# atpC, ATP synthase epsilon chain in Pseudomonas putida

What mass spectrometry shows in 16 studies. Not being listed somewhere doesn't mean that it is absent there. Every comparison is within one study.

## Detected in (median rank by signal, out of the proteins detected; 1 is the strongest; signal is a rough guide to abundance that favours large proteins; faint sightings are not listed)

* cultured cells  #260 of 2000 (15 studies, middle half 190 to 390)

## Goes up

* Pseudomonas putida KT2440 CRISPRi strains engineered for isoprenol production; CRISPRi PP_0368+PP_0528+PP_0812 vs control strain: 1.8× (n=3)
* Pseudomonas putida KT2440 CRISPRi strains engineered for isoprenol production; CRISPRi PP_0812+PP_0813+PP_1317 vs control strain: 1.9× (n=3)
* Pseudomonas putida KT2440 CRISPRi strains engineered for isoprenol production; CRISPRi PP_0812+PP_0813 vs control strain: 1.7× (n=3)

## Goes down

* membrane-enriched fraction of cultured Pseudomonas putida BIRD-1 ΔaepXVW mutant cells; 2-aminoethylphosphonate as sole phosphorus source vs low phosphate: 1.6× (n=3)
* Pseudomonas putida KT2440 strain HGL0640 cultured in M9 glucose medium; isoprenol vs no isoprenol: 1.5× (n=3)
* Pseudomonas putida KT2440 cells in early exponential growth; 30 mM NaF vs no NaF in PP_3125 deletion: 1.7× (n=3)